# Conditioned-medium proteome of human THP-1 macrophages after M2 polarisation with IL-4 and IL-13

PMA-differentiated THP-1 macrophages were treated with IL-4 and IL-13 to induce an anti-inflammatory M2 state, or left unpolarised (M0). Proteins in their serum-free conditioned medium were then compared. The study proposed M2-secreted factors, notably PDGFA, as drivers of circadian rhythm and collagen deposition in lung fibroblasts.

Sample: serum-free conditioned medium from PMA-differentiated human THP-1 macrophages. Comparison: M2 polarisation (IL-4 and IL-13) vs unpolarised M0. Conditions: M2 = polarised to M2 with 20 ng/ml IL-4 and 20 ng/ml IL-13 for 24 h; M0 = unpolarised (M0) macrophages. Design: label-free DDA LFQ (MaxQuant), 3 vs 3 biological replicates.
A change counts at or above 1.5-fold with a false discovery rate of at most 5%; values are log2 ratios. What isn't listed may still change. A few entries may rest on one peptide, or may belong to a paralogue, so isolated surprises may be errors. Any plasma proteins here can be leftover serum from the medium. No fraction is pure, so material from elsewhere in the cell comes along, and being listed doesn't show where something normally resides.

Of 809 proteins compared, 8 were higher and 2 lower in “M2” than in “M0”.

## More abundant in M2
gene name	protein	log2 fold change	replicates agreeing
SERPINE2	Glia-derived nexin	+2.5	2/2
CTSL	Procathepsin L	+1.3	3/3
CTSB	Cathepsin B	+1.3	3/3
CTSC	Dipeptidyl peptidase 1	+1.0	3/3
TGFBI	Transforming growth factor-beta-induced protein ig-h3	+1.0	3/3
HEXB	Beta-hexosaminidase subunit beta	+1.0	3/3
ECM1	Extracellular matrix protein 1	+0.8	3/3
MMP1	Interstitial collagenase	+0.8	3/3

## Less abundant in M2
gene	description	log2 fold change	replicates agreeing
H3C15	Histone H3.2	-1.2	3/3
H2AC7/H2AC11/H2AC18/…	Histone H2A type 1-D	-1.0	3/3

The changes are modest. Higher levels are seen for the protease inhibitor SERPINE2, the lysosomal cathepsins L, B and C, and extracellular matrix-associated proteins such as TGFBI, ECM1 and MMP1. Histones are lower, consistent with a generally smaller share of intracellular proteins in the M2 medium, so some differences may reflect less release from damaged cells rather than secretion.